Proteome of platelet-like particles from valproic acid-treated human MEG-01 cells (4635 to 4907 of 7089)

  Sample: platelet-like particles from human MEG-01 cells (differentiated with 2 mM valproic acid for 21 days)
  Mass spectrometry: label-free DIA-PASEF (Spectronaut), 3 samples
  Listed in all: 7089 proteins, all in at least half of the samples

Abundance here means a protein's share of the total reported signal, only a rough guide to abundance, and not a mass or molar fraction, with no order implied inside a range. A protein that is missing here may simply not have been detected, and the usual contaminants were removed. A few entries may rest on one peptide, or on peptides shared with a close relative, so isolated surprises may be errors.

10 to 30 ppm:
  ABHD4
  ABT1
  ACBD5
  ACYP1
  ACYP2
  ADI1
  AGAP1
  AKAP8L
  ALS2
  ANKMY2
  ANKRD46
  AOX1
  APOBEC3G
  ARHGAP5
  ARHGEF18
  ATP11B
  ATXN10
  B4GALT3
  BACH1
  BAZ1B
  BBS1
  BCL10
  BECN1
  BTBD1
  C11orf98
  C19orf47
  C6orf120
  C7
  CAAP1
  CADM1
  CANT1
  CASK
  CENPE
  CERS5
  CES2
  CFAP20
  CHMP2B
  CHMP4A
  CIAO2A
  CLIP2
  CLVS2
  CNOT10
  COMTD1
  COX18
  CPM
  CRCP
  CRNKL1
  CTIF
  CTNNA2
  CTTNBP2NL
  CXCR4
  DAAM1
  DENND1B
  DGKZ
  DIAPH2
  DMWD
  DMXL2
  DNAAF2
  DNAJB2
  DNAJB9
  DNAJC21
  DNTTIP1
  DOCK4
  DOP1B
  ECHDC3
  EDNRB
  EIF2AK3
  EIF5A2
  EMC8
  ENC1
  ERC1
  FARP1
  FBXL18
  FBXO30
  FLVCR1
  GABARAP
  GALNT14
  GALNT7
  GFOD1
  GID4
  GLE1
  GOSR2
  GPR180
  GPSM1
  GPX7
  GTF2I
  GTF3C1
  GTF3C2
  HACD4
  HAUS4
  HAUS5
  HECA
  HELZ
  HELZ2
  HERC2
  HLA-E
  HMGN5
  HSD11B1
  ICAM3
  IFI27L2
  IFI44
  IFITM3
  IKBKB
  INSR
  INTS13
  INTS7
  IRF3
  ISY1
  ITGA6
  ITGA7
  ITGA9
  ITM2C
  KATNB1
  KDM3B
  KEAP1
  KIF14
  KIFAP3
  KRT18
  LAMTOR5
  LETMD1
  LMO7
  LRATD2
  LSM6
  LTBP4
  MALSU1
  MAP1LC3B2/MAP1LC3B
  MAP2K5
  MAP4K5
  MAPK9
  MAST3
  MAST4
  MCFD2
  MECP2
  MED16
  MED28
  MEF2C
  METAP1D
  METTL14
  METTL9
  MLF2
  MOSPD2
  MPRIP
  MPV17L2
  MRPL34
  MTIF2
  MYD88
  NAA20
  NAV1
  NCAM2
  NCKAP5L
  NDC1
  NELFA
  NF2
  NKIRAS2
  NLRX1
  NME7
  NR2C2AP
  NRROS
  NUP50
  ORC4
  OSBPL6
  OSBPL7
  OSGEPL1
  OTULINL
  PANX1
  PARG
  PCBD2
  PDK2
  PHC2
  PIK3CG
  PISD
  PKP1
  PLEKHA5
  PLSCR3
  POLR3A
  POLR3D
  PPM1B
  PPP1R14B
  PPP1R2
  PPP2R1B
  PRH1
  PRORP
  PRRC2B
  PSPH
  PTPRD
  PUS7
  QTRT2
  RAB2B
  RAB43
  RABAC1
  RAPGEF2
  RAPGEF6
  RBCK1
  RELB
  RILPL2
  RMDN1
  RPAP3
  RPP40
  RRM2B
  RRN3
  SBF1
  SBNO1
  SCAMP4
  SENP3
  SIN3A
  SLC25A29
  SLC25A46
  SLC31A1
  SLC35B1
  SLC38A2
  SLC38A5
  SLC41A3
  SLFN14
  SMNDC1
  SNRNP27
  SPAG7
  SPG7
  STAMBP
  STAU2
  STK32C
  STRBP
  SYAP1
  TAB2
  TAGLN3
  TARS3
  TBCEL
  TBCK
  TELO2
  TESC
  TGFBR2
  TJAP1
  TLNRD1
  TM7SF3
  TM9SF1
  TMA7
  TMBIM6
  TMED8
  TMEM223
  TMEM256
  TMEM63B
  TNFRSF10A
  TNS1
  TRAM2
  TRAPPC13
  TRIM3
  TRIM5
  TRPC4/TRPC5
  TSC2
  TSPAN4
  TTC13
  TTC17
  TTC27
  TTC38
  TXLNG
  TYMS
  UBE2B
  ULBP2
  UQCC6
  URB1
  UST
  UTP23
  VASH1
  VNN2
  VPS13A
  WBP11
  WTAP
  XXYLT1
  YIF1A
  ZC3H14
  ZFPL1
  ZFTRAF1
  ZMYND8
  ZNG1B/ZNG1A